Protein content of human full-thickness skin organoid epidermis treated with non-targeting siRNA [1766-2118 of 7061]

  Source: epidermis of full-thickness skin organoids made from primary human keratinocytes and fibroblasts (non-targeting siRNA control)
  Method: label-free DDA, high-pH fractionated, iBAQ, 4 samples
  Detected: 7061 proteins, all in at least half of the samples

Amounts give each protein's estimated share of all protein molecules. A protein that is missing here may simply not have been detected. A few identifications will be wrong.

Cytosolic iron-sulfur assembly component 2B (CIAO2B) [Q9Y3D0]: 24 ppm; Dihydropteridine reductase (QDPR) [P09417]: 24 ppm; Double-stranded RNA-binding protein Staufen homolog 1 (STAU1) [O95793]: 24 ppm; Translation initiation factor eIF2B subunit delta (EIF2B4) [Q9UI10]: 24 ppm; Signal transducer and activator of transcription 6 (STAT6) [P42226]: 24 ppm; Alanine--tRNA ligase, cytoplasmic (AARS1) [P49588]: 24 ppm; UBX domain-containing protein 6 (UBXN6) [Q9BZV1]: 24 ppm; Zyxin (ZYX) [Q15942]: 24 ppm; Caspase-4 (CASP4) [P49662]: 24 ppm; Catalase (CAT) [P04040]: 24 ppm; IST1 homolog (IST1) [P53990]: 24 ppm; Y-box-binding protein 1 (YBX1) [P67809]: 24 ppm; Palladin (PALLD) [Q8WX93]: 24 ppm; UDP-N-acetylglucosamine transferase subunit ALG13 (ALG13) [Q9NP73]: 23 ppm; Vesicle-associated membrane protein 2 (VAMP2) [P63027]: 23 ppm; Adapter molecule crk (CRK) [P46108]: 23 ppm.
Small ribosomal subunit protein mS34 (MRPS34) [P82930]: 23 ppm; Glutathione S-transferase 3, mitochondrial (MGST3) [O14880]: 23 ppm; Rab11 family-interacting protein 1 (RAB11FIP1) [Q6WKZ4]: 23 ppm; Serine/threonine-protein kinase mTOR (MTOR) [P42345]: 23 ppm; cAMP-dependent protein kinase type I-alpha regulatory subunit (PRKAR1A) [P10644]: 23 ppm; B-cell lymphoma/leukemia 10 (BCL10) [O95999]: 23 ppm; Bax inhibitor 1 (TMBIM6) [P55061]: 23 ppm, seen in 3 of 4; Guanidinoacetate N-methyltransferase (GAMT) [Q14353]: 23 ppm; Progranulin (GRN) [P28799]: 23 ppm; MYG1 exonuclease (MYG1) [Q9HB07]: 23 ppm; ATP-binding cassette sub-family F member 1 (ABCF1) [Q8NE71]: 23 ppm; Bridging integrator 3 (BIN3) [Q9NQY0]: 23 ppm; Signal-transducing adaptor protein 2 (STAP2) [Q9UGK3]: 23 ppm; Corrinoid adenosyltransferase MMAB (MMAB) [Q96EY8]: 23 ppm; COMM domain-containing protein 4 (COMMD4) [Q9H0A8]: 23 ppm; Ras-related protein Rab-35 (RAB35) [Q15286]: 23 ppm.
Vacuolar protein sorting-associated protein 33A (VPS33A) [Q96AX1]: 23 ppm; Myeloid leukemia factor 2 (MLF2) [Q15773]: 23 ppm; Tropomyosin alpha-1 chain (TPM1) [P09493]: 23 ppm; Dual specificity protein phosphatase 14 (DUSP14) [O95147]: 23 ppm; Beta/gamma crystallin domain-containing protein 2 (CRYBG2) [Q8N1P7]: 23 ppm; GTPase NRas (NRAS) [P12825]: 23 ppm; Thiopurine S-methyltransferase (TPMT) [P51580]: 23 ppm; Beta-arrestin-1 (ARRB1) [P49407]: 23 ppm; Signal peptide peptidase (HM13) [Q8TCT9]: 23 ppm; DnaJ homolog subfamily A member 2 (DNAJA2) [O60884]: 22 ppm; Septin-11 (SEPTIN11) [Q9NVA2]: 22 ppm; Exocyst complex component 7 (EXOC7) [Q9UPT5]: 22 ppm; Malectin (MLEC) [Q14165]: 22 ppm; DNA dC->dU-editing enzyme APOBEC-3C (APOBEC3C) [Q9NRW3]: 22 ppm; Nicastrin (NCSTN) [Q92542]: 22 ppm; Trichohyalin (TCHH) [Q07283]: 22 ppm.
Beta-defensin 1 (DEFB1) [P61263]: 22 ppm; Histone H1.10 (H1-10) [Q92522]: 22 ppm; Far upstream element-binding protein 3 (FUBP3) [Q96I24]: 22 ppm; Lipoamide acyltransferase component of branched-chain alpha-keto acid dehydrogenase complex, mitochondrial (DBT) [P11182]: 22 ppm; Synapse-associated protein 1 (SYAP1) [Q96A49]: 22 ppm; Synaptosomal-associated protein 23 (SNAP23) [O00161]: 22 ppm; SUMO-activating enzyme subunit 2 (UBA2) [Q9UBT2]: 22 ppm; Methionine aminopeptidase 2 (METAP2) [P50579]: 22 ppm; Aldo-keto reductase family 1 member C1 (AKR1C1) [Q04828]: 22 ppm; Clathrin light chain A (CLTA) [P09496]: 22 ppm; Protein kinase C and casein kinase substrate in neurons protein 3 (PACSIN3) [Q9UKS6]: 22 ppm; Neutral amino acid transporter B(0) (SLC1A5) [Q15758]: 22 ppm; Ubiquitin-conjugating enzyme E2 Z (UBE2Z) [Q9H832]: 22 ppm; ADP-ribosylhydrolase ARH3 (ADPRS) [Q9NX46]: 22 ppm; Rabankyrin-5 (ANKFY1) [Q9P2R3]: 22 ppm; Apoptosis regulator BAX (BAX) [Q07812]: 22 ppm.
StAR-related lipid transfer protein 5 (STARD5) [Q9NSY2]: 22 ppm; Oxysterol-binding protein 1 (OSBP) [P22059]: 22 ppm; U5 small nuclear ribonucleoprotein 200 kDa helicase (SNRNP200) [O75643]: 22 ppm; CDGSH iron-sulfur domain-containing protein 2 (CISD2) [Q8N5K1]: 22 ppm; Mitotic checkpoint protein BUB3 (BUB3) [O43684]: 22 ppm; E3 ubiquitin-protein ligase RBX1 (RBX1) [P62877]: 22 ppm; Beta-galactosidase (GLB1) [P16278]: 22 ppm; Proteasome adapter and scaffold protein ECM29 (ECPAS) [Q5VYK3]: 22 ppm; Guanylate kinase (GUK1) [Q16774]: 22 ppm; Coronin-7 (CORO7) [P57737]: 22 ppm; Short-chain dehydrogenase/reductase family 9C member 7 (SDR9C7) [Q8NEX9]: 22 ppm; Leucine-rich repeat-containing protein 1 (LRRC1) [Q9BTT6]: 22 ppm; Ubiquitin-like modifier-activating enzyme 5 (UBA5) [Q9GZZ9]: 22 ppm; Mannose-1-phosphate guanylyltransferase regulatory subunit alpha (GMPPA) [Q96IJ6]: 22 ppm; Peptidyl-prolyl cis-trans isomerase FKBP5 (FKBP5) [Q13451]: 22 ppm; Large ribosomal subunit protein mL37 (MRPL37) [Q9BZE1]: 22 ppm.
Glycogen [starch] synthase, muscle (GYS1) [P13807]: 21 ppm; Interferon-induced, double-stranded RNA-activated protein kinase (EIF2AK2) [P19525]: 21 ppm; Radixin (RDX) [P35241]: 21 ppm; Transmembrane 9 superfamily member 2 (TM9SF2) [Q99805]: 21 ppm; Flotillin-1 (FLOT1) [O75955]: 21 ppm; Phospholipase B-like 1 (PLBD1) [Q6P4A8]: 21 ppm; ATP synthase subunit s, mitochondrial (DMAC2L) [Q99766]: 21 ppm; Guanine nucleotide-binding protein subunit alpha-11 (GNA11) [P29992]: 21 ppm; Golgi phosphoprotein 3 (GOLPH3) [Q9H4A6]: 21 ppm; Adaptin ear-binding coat-associated protein 2 (NECAP2) [Q9NVZ3]: 21 ppm; Tripeptidyl-peptidase 2 (TPP2) [P29144]: 21 ppm; Acyl-coenzyme A thioesterase 9, mitochondrial (ACOT9) [Q9Y305]: 21 ppm; Pirin (PIR) [O00625]: 21 ppm; Protein kinase C iota type (PRKCI) [Q5R4K9]: 21 ppm; Arylsulfatase A (ARSA) [P15289]: 21 ppm; Dual specificity protein phosphatase 23 (DUSP23) [Q9BVJ7]: 21 ppm.
ATP-dependent RNA helicase DDX19A (DDX19A/DDX19B) [Q9NUU7]: 21 ppm; Translation initiation factor eIF2B subunit gamma (EIF2B3) [Q9NR50]: 21 ppm; Haloacid dehalogenase-like hydrolase domain-containing 5 (HDHD5) [Q9BXW7]: 21 ppm; Ubiquilin-1 (UBQLN1) [Q9UMX0]: 21 ppm; Myosin-10 (MYH10) [P35580]: 21 ppm; Actin nucleation-promoting factor WASL (WASL) [O00401]: 21 ppm; Putative divalent cation/proton antiporter TMEM165 (TMEM165) [Q9HC07]: 21 ppm; Nucleolysin TIAR (TIAL1) [Q01085]: 21 ppm; Acyl-coenzyme A diphosphatase NUDT19 (NUDT19) [A8MXV4]: 21 ppm; Thioredoxin domain-containing protein 9 (TXNDC9) [O14530]: 21 ppm; Keratin, type II cytoskeletal 1b (KRT77) [Q7Z794]: 21 ppm; Ras-related protein Rap-2c (RAP2C) [Q9Y3L5]: 21 ppm; Bcl-2-like protein 13 (BCL2L13) [Q9BXK5]: 21 ppm; Cold-inducible RNA-binding protein (CIRBP) [Q14011]: 21 ppm; Kallikrein-9 (KLK9) [Q9UKQ9]: 21 ppm; Palmitoyl-protein thioesterase 1 (PPT1) [P50897]: 21 ppm.
Adenylosuccinate synthetase isozyme 2 (ADSS2) [P30520]: 21 ppm; Large ribosomal subunit protein mL44 (MRPL44) [Q9H9J2]: 21 ppm; Triokinase/FMN cyclase (TKFC) [Q3LXA3]: 21 ppm; Atlastin-2 (ATL2) [Q8NHH9]: 21 ppm; Microtubule-associated protein RP/EB family member 2 (MAPRE2) [Q15555]: 21 ppm; Guanine nucleotide-binding protein subunit alpha-15 (GNA15) [P30679]: 21 ppm; Elongation factor Ts, mitochondrial (TSFM) [P43897]: 20 ppm; 5'-deoxynucleotidase HDDC2 (HDDC2) [Q7Z4H3]: 20 ppm; PHD finger-like domain-containing protein 5A (PHF5A) [Q7RTV0]: 20 ppm; Ras GTPase-activating protein 1 (RASA1) [P20936]: 20 ppm; Histone deacetylase 1 (HDAC1) [Q13547]: 20 ppm; Core histone macro-H2A.2 (MACROH2A2) [Q9P0M6]: 20 ppm; Exocyst complex component 2 (EXOC2) [Q96KP1]: 20 ppm; DNA-directed RNA polymerases I and III subunit RPAC1 (POLR1C) [O15160]: 20 ppm; c-Myc-binding protein (MYCBP) [Q99417]: 20 ppm; NADH dehydrogenase [ubiquinone] 1 alpha subcomplex subunit 3 (NDUFA3) [O95167]: 20 ppm.
Large ribosomal subunit protein bL17m (MRPL17) [Q9NRX2]: 20 ppm; Tight junction protein 2 (TJP2) [Q9UDY2]: 20 ppm; Alpha-globin transcription factor CP2 (TFCP2) [Q12800]: 20 ppm; Calumenin (CALU) [O43852]: 20 ppm; Deoxyuridine 5'-triphosphate nucleotidohydrolase, mitochondrial (DUT) [P33316]: 20 ppm; Large ribosomal subunit protein uL23m (MRPL23) [Q16540]: 20 ppm; Protein phosphatase Slingshot homolog 3 (SSH3) [Q8TE77]: 20 ppm; Protein PML (PML) [P29590]: 20 ppm; U1 small nuclear ribonucleoprotein C (snrpc) [Q8JGS0]: 20 ppm; CDGSH iron-sulfur domain-containing protein 1 (CISD1) [Q9NZ45]: 20 ppm; Nucleoplasmin-3 (NPM3) [O75607]: 20 ppm; Peptidyl-prolyl cis-trans isomerase H (PPIH) [O43447]: 20 ppm; Dynactin subunit 4 (DCTN4) [Q9UJW0]: 20 ppm; Succinyl-CoA:3-ketoacid coenzyme A transferase 1, mitochondrial (OXCT1) [P55809]: 20 ppm; NADH dehydrogenase [ubiquinone] 1 beta subcomplex subunit 7 (NDUFB7) [P17568]: 20 ppm; AP-4 complex accessory subunit RUSC2 (RUSC2) [Q8N2Y8]: 20 ppm.
Nuclear protein localization protein 4 homolog (NPLOC4) [Q8TAT6]: 20 ppm; Serine/threonine-protein kinase OSR1 (OXSR1) [O95747]: 20 ppm; Latexin (LXN) [Q9BS40]: 20 ppm; Transformer-2 protein homolog alpha (TRA2A) [Q13595]: 20 ppm; Asparagine synthetase [glutamine-hydrolyzing] (ASNS) [P08243]: 20 ppm; Ultra-long-chain fatty acid omega-hydroxylase (CYP4F22) [Q6NT55]: 20 ppm; Transmembrane glycoprotein NMB (GPNMB) [Q14956]: 20 ppm; E3 ubiquitin-protein ligase LRSAM1 (LRSAM1) [Q6UWE0]: 20 ppm; Ubiquitin-like protein 4A (UBL4A) [P11441]: 20 ppm; Squalene synthase (FDFT1) [P37268]: 20 ppm; Protein Hook homolog 1 (HOOK1) [Q9UJC3]: 20 ppm; Ubiquitin thioesterase OTUB2 (OTUB2) [Q96DC9]: 20 ppm; Pre-mRNA-processing-splicing factor 8 (PRPF8) [Q6P2Q9]: 20 ppm; E3 ubiquitin-protein ligase HUWE1 (HUWE1) [Q7Z6Z7]: 20 ppm; Vacuolar protein-sorting-associated protein 36 (VPS36) [Q86VN1]: 19 ppm; Complement decay-accelerating factor (CD55) [P08174]: 19 ppm.
Ubiquitin-conjugating enzyme E2 E1 (UBE2E1) [P51965]: 19 ppm, seen in 3 of 4; Acylglycerol kinase, mitochondrial (AGK) [Q53H12]: 19 ppm; Aminoacylase-1 (ACY1) [Q03154]: 19 ppm; START domain-containing protein 10 (STARD10) [Q9Y365]: 19 ppm; Carboxypeptidase A4 (CPA4) [Q9UI42]: 19 ppm; NADH-ubiquinone oxidoreductase chain 1 (MT-ND1) [P03886]: 19 ppm; Biogenesis of lysosome-related organelles complex 1 subunit 2 (BLOC1S2) [Q6QNY1]: 19 ppm; Epithelial splicing regulatory protein 1 (ESRP1) [Q6NXG1]: 19 ppm; U6 snRNA-associated Sm-like protein LSm1 (LSM1) [O15116]: 19 ppm; Arf-GAP domain and FG repeat-containing protein 1 (AGFG1) [P52594]: 19 ppm; Spermine synthase (SMS) [P52788]: 19 ppm; Lamina-associated polypeptide 2, isoform alpha (TMPO) [P42166]: 19 ppm; Claudin-1 (CLDN1) [O95832]: 19 ppm; Inositol monophosphatase 1 (IMPA1) [P29218]: 19 ppm; Sphingosine-1-phosphate lyase 1 (SGPL1) [O95470]: 19 ppm; Integrin alpha-2 (ITGA2) [P17301]: 19 ppm.
Thioredoxin reductase 1, cytoplasmic (TXNRD1) [Q16881]: 19 ppm; Small ribosomal subunit protein mS22 (MRPS22) [P82650]: 19 ppm; Serine/threonine-protein phosphatase 2A 56 kDa regulatory subunit delta isoform (PPP2R5D) [Q14738]: 19 ppm; BAR/IMD domain-containing adapter protein 2 (BAIAP2) [Q9UQB8]: 19 ppm; Large ribosomal subunit protein bL19m (MRPL19) [P49406]: 19 ppm; Derlin-1 (DERL1) [Q9BUN8]: 19 ppm; Tubulin-folding cofactor B (TBCB) [Q99426]: 19 ppm; Vacuolar protein sorting-associated protein 26B (VPS26B) [Q4G0F5]: 19 ppm; Deoxycytidylate deaminase (DCTD) [P32321]: 19 ppm; Prostatic acid phosphatase (ACP3) [P15309]: 19 ppm; Choline transporter-like protein 1 (SLC44A1) [Q8WWI5]: 19 ppm; Transmembrane emp24 domain-containing protein 4 (TMED4) [Q7Z7H5]: 19 ppm; Ketosamine-3-kinase (FN3KRP) [Q9HA64]: 19 ppm; Small ribosomal subunit protein mS27 (MRPS27) [Q92552]: 19 ppm; Extended synaptotagmin-2 (ESYT2) [A0FGR8]: 19 ppm; Polyadenylate-binding protein 4 (PABPC4) [Q13310]: 19 ppm.
Phosphatidylinositol-3-phosphatase SAC1 (SACM1L) [Q9NTJ5]: 19 ppm; Serum amyloid A-1 protein (SAA1) [P0DJI8]: 19 ppm; WD repeat domain phosphoinositide-interacting protein 2 (WIPI2) [Q9Y4P8]: 19 ppm; Nuclear migration protein nudC (NUDC) [Q9Y266]: 19 ppm; Acireductone dioxygenase (ADI1) [Q9BV57]: 18 ppm; Endoplasmic reticulum membrane protein complex subunit 7 (EMC7) [Q9NPA0]: 18 ppm; Porphobilinogen deaminase (HMBS) [P08397]: 18 ppm; Actin-like protein 6A (ACTL6A) [O96019]: 18 ppm; Plexin-B2 (PLXNB2) [O15031]: 18 ppm; Hydroxyacylglutathione hydrolase, mitochondrial (HAGH) [Q16775]: 18 ppm; Cadherin-3 (CDH3) [P22223]: 18 ppm; Beta-hexosaminidase subunit beta (HEXB) [P07686]: 18 ppm; High mobility group protein B2 (HMGB2) [P26583]: 18 ppm; Fibronectin (FN1) [P02751]: 18 ppm; Delta(14)-sterol reductase TM7SF2 (TM7SF2) [O76062]: 18 ppm; Methyl-CpG-binding domain protein 2 (MBD2) [Q9UBB5]: 18 ppm.
Glucosamine 6-phosphate N-acetyltransferase (GNPNAT1) [Q96EK6]: 18 ppm; Ubiquitin-like modifier-activating enzyme ATG7 (ATG7) [O95352]: 18 ppm; Glucose-6-phosphate exchanger SLC37A2 (SLC37A2) [Q8TED4]: 18 ppm; Superkiller complex protein 2 (SKIC2) [Q15477]: 18 ppm; Large ribosomal subunit protein mL41 (MRPL41) [Q8IXM3]: 18 ppm; Ethanolaminephosphotransferase 1 (SELENOI) [Q9C0D9]: 18 ppm; Small ribosomal subunit protein mS23 (MRPS23) [Q9Y3D9]: 18 ppm; Ubiquitin carboxyl-terminal hydrolase MINDY-1 (MINDY1) [Q8N5J2]: 18 ppm; Insulin-like growth factor 2 mRNA-binding protein 3 (IGF2BP3) [O00425]: 18 ppm; NAD(P) transhydrogenase, mitochondrial (NNT) [Q13423]: 18 ppm; 2',5'-phosphodiesterase 12 (PDE12) [Q6L8Q7]: 18 ppm; Cancer-related nucleoside-triphosphatase (NTPCR) [Q9BSD7]: 18 ppm; Heme A synthase COX15 (COX15) [Q7KZN9]: 18 ppm; Kinesin-like protein KIF13B (KIF13B) [Q9NQT8]: 18 ppm; Protein enabled homolog (ENAH) [Q8N8S7]: 18 ppm; Sodium- and chloride-dependent neutral and basic amino acid transporter B(0+) (SLC6A14) [Q9UN76]: 18 ppm.
Uridine phosphorylase 1 (UPP1) [Q16831]: 18 ppm; Dehydrogenase/reductase SDR family member 11 (DHRS11) [Q6UWP2]: 18 ppm; 3-oxoacyl-[acyl-carrier-protein] reductase (CBR4) [Q8N4T8]: 18 ppm; Splicing factor U2AF 35 kDa subunit (U2AF1/U2AF1L4) [Q01081]: 18 ppm; Succinate-semialdehyde dehydrogenase, mitochondrial (ALDH5A1) [P51649]: 18 ppm; Actin-related protein 10 (ACTR10) [Q9NZ32]: 18 ppm; Syntaxin-16 (STX16) [O14662]: 18 ppm; Carnitine O-palmitoyltransferase 2, mitochondrial (CPT2) [P23786]: 18 ppm; (3R)-3-hydroxyacyl-CoA dehydrogenase (HSD17B8) [Q92506]: 18 ppm; Glutamate--cysteine ligase catalytic subunit (GCLC) [P48506]: 18 ppm; N-terminal Xaa-Pro-Lys N-methyltransferase 1 (NTMT1) [Q9BV86]: 18 ppm; Mitochondrial import inner membrane translocase subunit TIM44 (TIMM44) [O43615]: 18 ppm; Zinc finger CCCH domain-containing protein 15 (ZC3H15) [Q8WU90]: 18 ppm; RasGAP-activating-like protein 1 (RASAL1) [O95294]: 18 ppm; Tripartite motif-containing protein 26 (TRIM26) [Q7YR34]: 18 ppm; Ran-binding protein 9 (RANBP9) [Q96S59]: 18 ppm.
Tubulin gamma-1 chain (TUBG1/TUBG2) [P23258]: 18 ppm; COMM domain-containing protein 2 (COMMD2) [Q86X83]: 18 ppm; Protein NDRG4 (NDRG4) [Q9ULP0]: 18 ppm; Large ribosomal subunit protein uL11m (MRPL11) [Q9Y3B7]: 18 ppm; Small ribosomal subunit protein mS25 (MRPS25) [P82663]: 18 ppm; Deaminated glutathione amidase (NIT1) [Q86X76]: 18 ppm; Neuroplastin (NPTN) [Q9Y639]: 18 ppm; DNA-directed RNA polymerases I, II, and III subunit RPABC5 (POLR2L) [P62875]: 18 ppm; Vesicle transport through interaction with t-SNAREs homolog 1B (VTI1B) [Q9UEU0]: 18 ppm; ADP-ribosylation factor GTPase-activating protein 2 (ARFGAP2) [Q8N6H7]: 17 ppm; Selenoprotein F (SELENOF) [O60613]: 17 ppm; C-terminal-binding protein 1 (CTBP1) [Q13363]: 17 ppm; Cytosolic Fe-S cluster assembly factor NUBP2 (NUBP2) [Q9Y5Y2]: 17 ppm; Methylthioribose-1-phosphate isomerase (MRI1) [Q9BV20]: 17 ppm; F-box only protein 7 (FBXO7) [Q9Y3I1]: 17 ppm; Septin-5 (SEPTIN5) [Q99719]: 17 ppm.
Cytosolic phospholipase A2 delta (PLA2G4D) [Q86XP0]: 17 ppm; Rho guanine nucleotide exchange factor 10-like protein (ARHGEF10L) [Q9HCE6]: 17 ppm; Tubulin-specific chaperone C (TBCC) [Q15814]: 17 ppm; CYFIP-related Rac1 interactor B (CYRIB) [Q9NUQ9]: 17 ppm; Large ribosomal subunit protein uL29m (MRPL47) [Q9HD33]: 17 ppm; AP-1 complex subunit gamma-like 2 (AP1G2) [O75843]: 17 ppm; Signal recognition particle receptor subunit alpha (SRPRA) [P08240]: 17 ppm; ER membrane protein complex subunit 1 (EMC1) [Q8N766]: 17 ppm; Thymidylate kinase (DTYMK) [P23919]: 17 ppm; m7GpppX diphosphatase (DCPS) [Q96C86]: 17 ppm; Tetratricopeptide repeat protein 1 (TTC1) [Q99614]: 17 ppm; TIR domain-containing adapter molecule 2 (TICAM2/TMED7) [Q86XR7]: 17 ppm; Golgi SNAP receptor complex member 2 (GOSR2) [O14653]: 17 ppm; Trafficking protein particle complex subunit 2-like protein (TRAPPC2L) [Q9UL33]: 17 ppm; Transcriptional coactivator YAP1 (YAP1) [P46937]: 17 ppm; Translation initiation factor eIF2B subunit beta (EIF2B2) [P49770]: 17 ppm.
Unconventional myosin-Id (MYO1D) [O94832]: 17 ppm; Phosphoacetylglucosamine mutase (PGM3) [O95394]: 17 ppm; Phospholipid scramblase 1 (PLSCR1) [O15162]: 17 ppm; Ubiquitin carboxyl-terminal hydrolase 15 (USP15) [Q9Y4E8]: 17 ppm; Dolichol-phosphate mannosyltransferase subunit 3 (DPM3) [Q9P2X0]: 17 ppm, seen in 3 of 4; BLOC-1-related complex subunit 7 (BORCS7) [Q96B45]: 17 ppm; Sorting nexin-2 (SNX2) [O60749]: 17 ppm; Keratin, type II cytoskeletal 2 epidermal (KRT2) [P35908]: 17 ppm; Small ribosomal subunit protein mS33 (MRPS33) [Q9Y291]: 17 ppm; NADH dehydrogenase [ubiquinone] 1 alpha subcomplex subunit 6 (NDUFA6) [P56556]: 17 ppm; Protein FAM98A (FAM98A) [Q8NCA5]: 17 ppm; WASH complex subunit 5 (WASHC5) [Q12768]: 17 ppm; mRNA export factor RAE1 (RAE1) [P78406]: 17 ppm; Caveolin-2 (CAV2) [P51636]: 17 ppm; Cleavage and polyadenylation specificity factor subunit 6 (CPSF6) [Q16630]: 17 ppm; Serine/arginine-rich splicing factor 11 (SRSF11) [Q05519]: 17 ppm.
Ras-related C3 botulinum toxin substrate 2 (RAC2) [P15153]: 17 ppm; Ubiquitin-associated domain-containing protein 2 (UBAC2) [Q8NBM4]: 17 ppm; Ephrin type-A receptor 2 (EPHA2) [P29317]: 17 ppm; Cullin-2 (CUL2) [Q13617]: 17 ppm; CCHC-type zinc finger nucleic acid binding protein (CNBP) [P62633]: 17 ppm; Syntaxin-6 (STX6) [O43752]: 17 ppm; Serine/threonine-protein phosphatase 2A 56 kDa regulatory subunit alpha isoform (PPP2R5A) [Q15172]: 17 ppm; FERM domain-containing protein 8 (FRMD8) [Q9BZ67]: 17 ppm; CAAX prenyl protease 1 homolog (ZMPSTE24) [O75844]: 17 ppm; Cation-dependent mannose-6-phosphate receptor (M6PR) [P20645]: 17 ppm; Uroplakin-3b-like protein 2 (UPK3BL2/UPK3BL1) [E5RIL1]: 16 ppm; Occludin (OCLN) [Q16625]: 16 ppm; Histone H1.4 (H1-4) [P10412]: 16 ppm, seen in 3 of 4; Serine/threonine-protein phosphatase CPPED1 (CPPED1) [Q9BRF8]: 16 ppm; Elongation factor G, mitochondrial (GFM1) [Q96RP9]: 16 ppm; Ribosome biogenesis protein BRX1 homolog (BRIX1) [Q8TDN6]: 16 ppm.
Glucosylceramide transporter ABCA12 (ABCA12) [Q86UK0]: 16 ppm; Trafficking protein particle complex subunit 4 (TRAPPC4) [Q9Y296]: 16 ppm; Nuclear pore complex protein Nup155 (NUP155) [O75694]: 16 ppm; Squalene monooxygenase (SQLE) [Q14534]: 16 ppm; DNA-directed RNA polymerases I and III subunit RPAC2 (POLR1D) [P0DPB6]: 16 ppm; Peptidyl-prolyl cis-trans isomerase-like 3 (PPIL3) [Q9H2H8]: 16 ppm; Secretory carrier-associated membrane protein 1 (SCAMP1) [O15126]: 16 ppm; PDZ and LIM domain protein 4 (PDLIM4) [P50479]: 16 ppm; Peptidyl-prolyl cis-trans isomerase-like 1 (PPIL1) [Q9Y3C6]: 16 ppm; Serine/threonine-protein phosphatase 4 catalytic subunit (PPP4C) [P60510]: 16 ppm; Thyroid hormone receptor-associated protein 3 (THRAP3) [Q9Y2W1]: 16 ppm; Interferon-induced transmembrane protein 1 (IFITM1/IFITM2/IFITM3) [P13164]: 16 ppm, seen in 3 of 4; Gamma-butyrobetaine dioxygenase (BBOX1) [O75936]: 16 ppm; Signal transducing adapter molecule 1 (STAM) [Q92783]: 16 ppm; Guanine nucleotide-binding protein subunit alpha-13 (GNA13) [Q14344]: 16 ppm; Ubiquitin-like protein ISG15 (ISG15) [P05161]: 16 ppm.
Trafficking protein particle complex subunit 6B (TRAPPC6B) [Q86SZ2]: 16 ppm; Phospholipase D2 (PLD2) [O14939]: 16 ppm; Ribosome biogenesis regulatory protein homolog (RRS1) [Q15050]: 16 ppm; Beta-centractin (ACTR1B) [P42025]: 16 ppm; Anamorsin (CIAPIN1) [Q6FI81]: 16 ppm; Keratin, type II cytoskeletal 72 (KRT72) [Q14CN4]: 16 ppm; Rho GTPase-activating protein 17 (ARHGAP17) [Q68EM7]: 16 ppm; Unconventional myosin-Vb (MYO5B) [Q9ULV0]: 16 ppm; Epidermal growth factor receptor (EGFR) [P00533]: 16 ppm; Dual specificity mitogen-activated protein kinase kinase 4 (MAP2K4) [P45985]: 16 ppm; Gasdermin-E (GSDME) [O60443]: 16 ppm; Aldo-keto reductase family 1 member B1 (AKR1B1) [P15121]: 16 ppm; Regulator of microtubule dynamics protein 1 (RMDN1) [Q96DB5]: 16 ppm; PEST proteolytic signal-containing nuclear protein (PCNP) [Q8WW12]: 16 ppm; Serine/threonine-protein kinase Nek7 (NEK7) [Q8TDX7]: 16 ppm; BOS complex subunit NOMO2 (NOMO2/NOMO3/NOMO1) [Q5JPE7]: 16 ppm.
Drebrin (DBN1) [Q16643]: 16 ppm; Prostaglandin F2 receptor negative regulator (PTGFRN) [Q9P2B2]: 16 ppm; DENN domain-containing protein 10 (DENND10/DENND10P1) [Q8TCE6]: 16 ppm; Synaptojanin-2-binding protein (SYNJ2BP) [P57105]: 16 ppm; Muscleblind-like protein 1 (MBNL1) [Q9NR56]: 16 ppm; Gamma-soluble NSF attachment protein (NAPG) [Q99747]: 16 ppm; Ubiquitin-conjugating enzyme E2 A (UBE2A) [P49459]: 16 ppm; Neurobeachin-like protein 2 (NBEAL2) [Q6ZNJ1]: 16 ppm; Small ribosomal subunit protein mS39 (PTCD3) [Q96EY7]: 16 ppm; GTP-binding protein Rheb (RHEB) [Q15382]: 16 ppm; NudC domain-containing protein 2 (NUDCD2) [Q8WVJ2]: 16 ppm; AP-1 complex subunit mu-1 (AP1M1) [Q9BXS5]: 16 ppm; Exocyst complex component 3 (EXOC3) [O60645]: 16 ppm; Exocyst complex component 1 (EXOC1) [Q9NV70]: 16 ppm; Splicing factor 3B subunit 2 (SF3B2) [Q13435]: 16 ppm; Dehydrogenase/reductase SDR family member 4 (DHRS4/DHRS4L2) [Q9BTZ2]: 16 ppm.
Protein mono-ADP-ribosyltransferase PARP9 (PARP9) [Q8IXQ6]: 15 ppm.